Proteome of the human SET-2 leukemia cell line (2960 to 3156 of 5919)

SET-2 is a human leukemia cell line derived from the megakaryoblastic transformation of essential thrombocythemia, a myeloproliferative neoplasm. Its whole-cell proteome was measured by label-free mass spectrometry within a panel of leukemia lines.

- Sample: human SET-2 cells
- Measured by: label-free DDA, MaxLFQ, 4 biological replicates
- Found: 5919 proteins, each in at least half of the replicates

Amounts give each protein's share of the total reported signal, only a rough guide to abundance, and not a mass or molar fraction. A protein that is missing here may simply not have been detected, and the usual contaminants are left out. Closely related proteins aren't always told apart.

| Rank | Symbol | Name | Share (ppm) | Seen in |
| --- | --- | --- | --- | --- |
| 2960 | UPF3B | Regulator of nonsense transcripts 3B | 32 | 4/4 |
| 2961 | MSRA | Mitochondrial peptide methionine sulfoxide reductase | 32 | 4/4 |
| 2962 | PIK3AP1 | Phosphoinositide 3-kinase adapter protein 1 | 32 | 4/4 |
| 2963 | PITPNA | Phosphatidylinositol transfer protein alpha isoform | 32 | 4/4 |
| 2964 | NOP9 | Nucleolar protein 9 | 32 | 4/4 |
| 2965 | POLA1 | DNA polymerase alpha catalytic subunit | 32 | 4/4 |
| 2966 | BACC1 | BPTF-associated chromatin complex component 1 | 32 | 4/4 |
| 2967 | PAK1IP1 | p21-activated protein kinase-interacting protein 1 | 32 | 4/4 |
| 2968 | KYAT3 | Kynurenine--oxoglutarate transaminase 3 | 32 | 4/4 |
| 2969 | WASF2 | Actin-binding protein WASF2 | 32 | 4/4 |
| 2970 | EIPR1 | EARP and GARP complex-interacting protein 1 | 32 | 4/4 |
| 2971 | TATDN1 | Deoxyribonuclease TATDN1 | 32 | 4/4 |
| 2972 | DYNC1LI2 | Cytoplasmic dynein 1 light intermediate chain 2 | 32 | 4/4 |
| 2973 | TIMMDC1 | Complex I assembly factor TIMMDC1, mitochondrial | 32 | 4/4 |
| 2974 | NADSYN1 | Glutamine-dependent NAD(+) synthetase | 32 | 4/4 |
| 2975 | VPS35L | VPS35 endosomal protein-sorting factor-like | 32 | 4/4 |
| 2976 | COX6A1 | Cytochrome c oxidase subunit 6A1, mitochondrial | 32 | 4/4 |
| 2977 | RANBP3 | Ran-binding protein 3 | 32 | 4/4 |
| 2978 | GSK3B | Glycogen synthase kinase-3 beta | 32 | 4/4 |
| 2979 | MIDEAS | Mitotic deacetylase-associated SANT domain protein | 32 | 4/4 |
| 2980 | MYO6 | Unconventional myosin-VI | 32 | 4/4 |
| 2981 | CELF1 | CUGBP Elav-like family member 1 | 32 | 4/4 |
| 2982 | MYH14 | Myosin-14 | 32 | 4/4 |
| 2983 | SCAMP1 | Secretory carrier-associated membrane protein 1 | 32 | 4/4 |
| 2984 | RBBP5 | Retinoblastoma-binding protein 5 | 32 | 4/4 |
| 2985 | VPS33A | Vacuolar protein sorting-associated protein 33A | 32 | 4/4 |
| 2986 | CTDSPL2 | CTD small phosphatase-like protein 2 | 32 | 4/4 |
| 2987 | CCDC25 | Coiled-coil domain-containing protein 25 | 32 | 4/4 |
| 2988 | DOHH | Deoxyhypusine hydroxylase | 32 | 4/4 |
| 2989 | GUK1 | Guanylate kinase | 32 | 4/4 |
| 2990 | SSR3 | Translocon-associated protein subunit gamma | 32 | 4/4 |
| 2991 | HPF1 | Histone PARylation factor 1 | 32 | 4/4 |
| 2992 | SLC39A7 | Zinc transporter SLC39A7 | 32 | 4/4 |
| 2993 | FXR2 | RNA-binding protein FXR2 | 31 | 4/4 |
| 2994 | RSRC2 | Arginine/serine-rich coiled-coil protein 2 | 31 | 4/4 |
| 2995 | GFUS | GDP-L-fucose synthase | 31 | 4/4 |
| 2996 | MRPL57 | Large ribosomal subunit protein mL63 | 31 | 4/4 |
| 2997 | TRAPPC9 | Trafficking protein particle complex subunit 9 | 31 | 4/4 |
| 2998 | MRPL53 | Large ribosomal subunit protein mL53 | 31 | 4/4 |
| 2999 | ASPH | Aspartyl/asparaginyl beta-hydroxylase | 31 | 4/4 |
| 3000 | AGMAT | Guanidino acid hydrolase, mitochondrial | 31 | 4/4 |
| 3001 | ZC3HC1 | Zinc finger C3HC-type protein 1 | 31 | 4/4 |
| 3002 | MAP7D3 | MAP7 domain-containing protein 3 | 31 | 4/4 |
| 3003 | ANAPC7 | Anaphase-promoting complex subunit 7 | 31 | 4/4 |
| 3004 | SYNE1 | Nesprin-1 | 31 | 4/4 |
| 3005 | NAGK | N-acetyl-D-glucosamine kinase | 31 | 4/4 |
| 3006 | OSBPL9 | Oxysterol-binding protein-related protein 9 | 31 | 4/4 |
| 3007 | SMAD3 | Mothers against decapentaplegic homolog 3 | 31 | 4/4 |
| 3008 | PELO | Protein pelota homolog | 31 | 4/4 |
| 3009 | ISG20L2 | Interferon-stimulated 20 kDa exonuclease-like 2 | 31 | 3/4 |
| 3010 | PRPF39 | Pre-mRNA-processing factor 39 | 31 | 4/4 |
| 3011 | ZMYM2 | Zinc finger MYM-type protein 2 | 31 | 4/4 |
| 3012 | TAB1 | TGF-beta-activated kinase 1 and MAP3K7-binding protein 1 | 31 | 4/4 |
| 3013 | SDSL | Serine dehydratase-like | 31 | 4/4 |
| 3014 | STX8 | Syntaxin-8 | 31 | 4/4 |
| 3015 | RCL1 | RNA 3'-terminal phosphate cyclase-like protein | 31 | 4/4 |
| 3016 | EXOSC2 | Exosome complex component RRP4 | 31 | 4/4 |
| 3017 | CXXC1 | CXXC-type zinc finger protein 1 | 31 | 4/4 |
| 3018 | CHEK2 | Serine/threonine-protein kinase Chk2 | 31 | 4/4 |
| 3019 | ALKBH5 | RNA demethylase ALKBH5 | 31 | 4/4 |
| 3020 | MRPL27 | Large ribosomal subunit protein bL27m | 31 | 4/4 |
| 3021 | EXOC1 | Exocyst complex component 1 | 31 | 4/4 |
| 3022 | PAAF1 | Proteasomal ATPase-associated factor 1 | 31 | 4/4 |
| 3023 | VPS53 | Vacuolar protein sorting-associated protein 53 homolog | 31 | 4/4 |
| 3024 | SLC7A5 | Large neutral amino acids transporter small subunit 1 | 31 | 3/4 |
| 3025 | VPS51 | Vacuolar protein sorting-associated protein 51 homolog | 31 | 4/4 |
| 3026 | LPCAT3 | Lysophospholipid acyltransferase 5 | 31 | 4/4 |
| 3027 | SAR1B | Small COPII coat GTPase SAR1B | 31 | 4/4 |
| 3028 | ME1 | NADP-dependent malic enzyme | 31 | 4/4 |
| 3029 | SZRD1 | SUZ RNA-binding domain-containing | 31 | 4/4 |
| 3030 | ARFGAP1 | ADP-ribosylation factor GTPase-activating protein 1 | 31 | 4/4 |
| 3031 | F11R | Junctional adhesion molecule A | 31 | 4/4 |
| 3032 | DHODH | Dihydroorotate dehydrogenase (quinone), mitochondrial | 31 | 4/4 |
| 3033 | ERGIC1 | Endoplasmic reticulum-Golgi intermediate compartment protein 1 | 31 | 4/4 |
| 3034 | PRRC1 | Protein PRRC1 | 31 | 4/4 |
| 3035 | CENPE | Centromere-associated protein E | 31 | 4/4 |
| 3036 | MRPL24 | Large ribosomal subunit protein uL24m | 31 | 4/4 |
| 3037 | ARF6 | ADP-ribosylation factor 6 | 31 | 4/4 |
| 3038 | ARMC1 | Armadillo repeat-containing protein 1 | 31 | 4/4 |
| 3039 | AAMP | Angio-associated migratory cell protein | 31 | 4/4 |
| 3040 | LEMD3 | Inner nuclear membrane protein Man1 | 31 | 4/4 |
| 3041 | PPHLN1 | Periphilin-1 | 31 | 4/4 |
| 3042 | TRAF2 | TNF receptor-associated factor 2 | 31 | 4/4 |
| 3043 | ITGB3 | Integrin beta-3 | 31 | 4/4 |
| 3044 | CLK1 | Dual specificity protein kinase CLK1 | 31 | 4/4 |
| 3045 | TMCO1 | Calcium load-activated calcium channel | 31 | 4/4 |
| 3046 | CDKN2C | Cyclin-dependent kinase 4 inhibitor C | 31 | 4/4 |
| 3047 | CD38 | ADP-ribosyl cyclase/cyclic ADP-ribose hydrolase 1 | 31 | 4/4 |
| 3048 | COQ9 | Ubiquinone biosynthesis protein COQ9, mitochondrial | 31 | 4/4 |
| 3049 | KIF1B | Kinesin-like protein KIF1B | 31 | 4/4 |
| 3050 | MRPL10 | Large ribosomal subunit protein uL10m | 31 | 4/4 |
| 3051 | HSPG2 | Basement membrane-specific heparan sulfate proteoglycan core protein | 31 | 4/4 |
| 3052 | MPRIP | Myosin phosphatase Rho-interacting protein | 31 | 4/4 |
| 3053 | SDCBP | Syntenin-1 | 31 | 4/4 |
| 3054 | DPM1 | Dolichol-phosphate mannosyltransferase subunit 1 | 31 | 4/4 |
| 3055 | EED | Polycomb protein EED | 31 | 4/4 |
| 3056 | BRCC3 | Lys-63-specific deubiquitinase BRCC36 | 30 | 4/4 |
| 3057 | CTSZ | Cathepsin Z | 30 | 4/4 |
| 3058 | CD300A | CMRF35-like molecule 8 | 30 | 4/4 |
| 3059 | MCRIP1 | Mapk-regulated corepressor-interacting protein 1 | 30 | 4/4 |
| 3060 | ARHGAP18 | Rho GTPase-activating protein 18 | 30 | 4/4 |
| 3061 | ARFGAP3 | ADP-ribosylation factor GTPase-activating protein 3 | 30 | 4/4 |
| 3062 | POLE | DNA polymerase epsilon catalytic subunit A | 30 | 4/4 |
| 3063 | PCF11 | Pre-mRNA cleavage complex 2 protein Pcf11 | 30 | 4/4 |
| 3064 | PYM1 | Partner of Y14 and mago | 30 | 4/4 |
| 3065 | RFT1 | Man(5)GlcNAc(2)-PP-dolichol translocation protein RFT1 | 30 | 4/4 |
| 3066 | MRPS17 | Small ribosomal subunit protein uS17m | 30 | 4/4 |
| 3067 | ACBD6 | Acyl-CoA-binding domain-containing protein 6 | 30 | 4/4 |
| 3068 | OTULIN | Ubiquitin thioesterase otulin | 30 | 4/4 |
| 3069 | JAK1 | Tyrosine-protein kinase JAK1 | 30 | 4/4 |
| 3070 | CHMP2A | Charged multivesicular body protein 2a | 30 | 4/4 |
| 3071 | UTRN | Utrophin | 30 | 4/4 |
| 3072 | HELLS | Lymphoid-specific helicase | 30 | 4/4 |
| 3073 | ISOC2 | Isochorismatase domain-containing protein 2 | 30 | 4/4 |
| 3074 | UBL4A | Ubiquitin-like protein 4A | 30 | 4/4 |
| 3075 | E9PSI1 | Transmembrane 9 superfamily member | 30 | 4/4 |
| 3076 | ICAM2 | Intercellular adhesion molecule 2 | 30 | 4/4 |
| 3077 | GDI1 | Rab GDP dissociation inhibitor alpha | 30 | 4/4 |
| 3078 | NIF3L1 | NIF3-like protein 1 | 30 | 4/4 |
| 3079 | HIRIP3 | HIRA-interacting protein 3 | 30 | 4/4 |
| 3080 | TAL1 | T-cell acute lymphocytic leukemia protein 1 | 30 | 4/4 |
| 3081 | ARAP1 | Arf-GAP with Rho-GAP domain, ANK repeat and PH domain-containing protein 1 | 30 | 4/4 |
| 3082 | PLCG2 | 1-phosphatidylinositol 4,5-bisphosphate phosphodiesterase gamma-2 | 30 | 4/4 |
| 3083 | CCS | Copper chaperone for superoxide dismutase | 30 | 4/4 |
| 3084 | KAT8 | Histone acetyltransferase KAT8 | 30 | 4/4 |
| 3085 | RAB27A | Ras-related protein Rab-27A | 30 | 4/4 |
| 3086 | DHX29 | ATP-dependent RNA helicase DHX29 | 30 | 4/4 |
| 3087 | RPAP1 | RNA polymerase II-associated protein 1 | 30 | 4/4 |
| 3088 | NDUFS4 | NADH dehydrogenase [ubiquinone] iron-sulfur protein 4, mitochondrial | 30 | 4/4 |
| 3089 | ARL1 | ADP-ribosylation factor-like protein 1 | 30 | 4/4 |
| 3090 | FAHD2A | Oxaloacetate tautomerase FAHD2A, mitochondrial | 30 | 4/4 |
| 3091 | IPO8 | Importin-8 | 30 | 4/4 |
| 3092 | MPI | Mannose-6-phosphate isomerase | 30 | 4/4 |
| 3093 | DGKA | Diacylglycerol kinase alpha | 30 | 4/4 |
| 3094 | MRPS6 | Small ribosomal subunit protein bS6m | 30 | 4/4 |
| 3095 | CPQ | Carboxypeptidase Q | 30 | 4/4 |
| 3096 | LGALS8 | Galectin-8 | 30 | 4/4 |
| 3097 | PDCD2L | Programmed cell death protein 2-like | 30 | 4/4 |
| 3098 | TCF4 | Transcription factor 4 | 30 | 4/4 |
| 3099 | COQ5 | 2-methoxy-6-polyprenyl-1,4-benzoquinol methylase, mitochondrial | 30 | 4/4 |
| 3100 | LSM14B | Protein LSM14 homolog B | 30 | 4/4 |
| 3101 | SERPINB8 | Serpin B8 | 30 | 4/4 |
| 3102 | GTF3C2 | General transcription factor 3C polypeptide 2 | 30 | 4/4 |
| 3103 | NBN | Nibrin | 30 | 4/4 |
| 3104 | HDHD3 | Haloacid dehalogenase-like hydrolase domain-containing protein 3 | 30 | 4/4 |
| 3105 | EXOC8 | Exocyst complex component 8 | 30 | 4/4 |
| 3106 | NLN | Neurolysin, mitochondrial | 30 | 4/4 |
| 3107 | NDUFC2/NDUFC2-KCTD14 | NADH dehydrogenase [ubiquinone] 1 subunit C2 | 30 | 4/4 |
| 3108 | SERF2 | Small EDRK-rich factor 2 | 30 | 4/4 |
| 3109 | CDK9 | Cyclin-dependent kinase 9 | 30 | 4/4 |
| 3110 | MAIP1 | m-AAA protease-interacting protein 1, mitochondrial | 29 | 4/4 |
| 3111 | CASP7 | Caspase-7 | 29 | 4/4 |
| 3112 | HSPA13 | Heat shock 70 kDa protein 13 | 29 | 4/4 |
| 3113 | TRMT61A | tRNA (adenine(58)-N(1))-methyltransferase catalytic subunit TRMT61A | 29 | 4/4 |
| 3114 | ABRAXAS2 | BRISC complex subunit Abraxas 2 | 29 | 4/4 |
| 3115 | MED23 | Mediator of RNA polymerase II transcription subunit 23 | 29 | 4/4 |
| 3116 | NPTN | Neuroplastin | 29 | 4/4 |
| 3117 | NDUFB9 | NADH dehydrogenase [ubiquinone] 1 beta subcomplex subunit 9 | 29 | 4/4 |
| 3118 | TRA2A | Transformer-2 protein homolog alpha | 29 | 4/4 |
| 3119 | TFB2M | Dimethyladenosine transferase 2, mitochondrial | 29 | 4/4 |
| 3120 | KAT7 | Histone acetyltransferase KAT7 | 29 | 4/4 |
| 3121 | EIF4ENIF1 | Eukaryotic translation initiation factor 4E transporter | 29 | 4/4 |
| 3122 | BABAM2 | BRISC and BRCA1-A complex member 2 | 29 | 4/4 |
| 3123 | HECTD3 | E3 ubiquitin-protein ligase HECTD3 | 29 | 4/4 |
| 3124 | GHDC | GH3 domain-containing protein | 29 | 4/4 |
| 3125 | TRAPPC5 | Trafficking protein particle complex subunit 5 | 29 | 4/4 |
| 3126 | FKBP10 | Peptidyl-prolyl cis-trans isomerase FKBP10 | 29 | 4/4 |
| 3127 | SMAP1 | Stromal membrane-associated protein 1 | 29 | 4/4 |
| 3128 | HEATR3 | HEAT repeat-containing protein 3 | 29 | 4/4 |
| 3129 | SAAL1 | Protein SAAL1 | 29 | 4/4 |
| 3130 | NRBP1 | Nuclear receptor-binding protein | 29 | 4/4 |
| 3131 | SREK1 | Splicing regulatory glutamine/lysine-rich protein 1 | 29 | 4/4 |
| 3132 | POLR3E | DNA-directed RNA polymerase III subunit RPC5 | 29 | 4/4 |
| 3133 | MRPS18A | Large ribosomal subunit protein mL66 | 29 | 4/4 |
| 3134 | REEP5 | Receptor expression-enhancing protein 5 | 29 | 4/4 |
| 3135 | MRPL3 | Large ribosomal subunit protein uL3m | 29 | 4/4 |
| 3136 | FN3K | Fructosamine-3-kinase | 29 | 4/4 |
| 3137 | TOR4A | Torsin-4A | 29 | 4/4 |
| 3138 | RPP30 | Ribonuclease P protein subunit p30 | 29 | 4/4 |
| 3139 | CSNK1D | Casein kinase I isoform delta | 29 | 4/4 |
| 3140 | DPYSL3 | Dihydropyrimidinase-related protein 3 | 29 | 4/4 |
| 3141 | PIKFYVE | 1-phosphatidylinositol 3-phosphate 5-kinase | 29 | 4/4 |
| 3142 | CHAF1B | Chromatin assembly factor 1 subunit B | 29 | 4/4 |
| 3143 | CRK | Adapter molecule crk | 29 | 4/4 |
| 3144 | NDUFB6 | NADH dehydrogenase [ubiquinone] 1 beta subcomplex subunit 6 | 29 | 4/4 |
| 3145 | OPA3 | Optic atrophy 3 protein | 29 | 4/4 |
| 3146 | UTP3 | Something about silencing protein 10 | 29 | 4/4 |
| 3147 | MRPL4 | Large ribosomal subunit protein uL4m | 29 | 4/4 |
| 3148 | CCNK | Cyclin-K | 29 | 4/4 |
| 3149 | ZZEF1 | Zinc finger ZZ-type and EF-hand domain-containing protein 1 | 29 | 4/4 |
| 3150 | MRPL16 | Large ribosomal subunit protein uL16m | 28 | 4/4 |
| 3151 | KIF22 | Kinesin-like protein KIF22 | 28 | 4/4 |
| 3152 | RBMS1 | RNA-binding motif, single-stranded-interacting protein 1 | 28 | 4/4 |
| 3153 | LRRC8D | Volume-regulated anion channel subunit LRRC8D | 28 | 4/4 |
| 3154 | THUMPD3 | tRNA (guanine(6)-N(2))-methyltransferase THUMP3 | 28 | 4/4 |
| 3155 | SPG21 | Maspardin | 28 | 4/4 |
| 3156 | ALG1 | Chitobiosyldiphosphodolichol beta-mannosyltransferase | 28 | 4/4 |